**Lilrb4b (Leukocyte immunoglobulin-like receptor subfamily B member 4B) in Mus musculus**

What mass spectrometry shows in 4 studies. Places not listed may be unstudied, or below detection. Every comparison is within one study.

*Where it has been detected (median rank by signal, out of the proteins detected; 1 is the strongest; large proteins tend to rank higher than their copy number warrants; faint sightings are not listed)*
- mast cells  #2200 of 6600 (1 study)
- bone marrow-derived macrophages  #3500 of 6400 (2 studies, 3000 to 4000)

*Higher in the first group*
- LPS (24 h) vs untreated, in wild type cells — immortalized adult-derived mouse microglial (IMG) cells — 2.1× (n=3)
- LPS (24 h) vs untreated, in Kdm5b knockout cells — immortalized adult-derived mouse microglial (IMG) cells — 2.7× (n=3)
- IgE and IL-4 vs untreated — cultured primary mouse mast cells — 1.8× (n=4)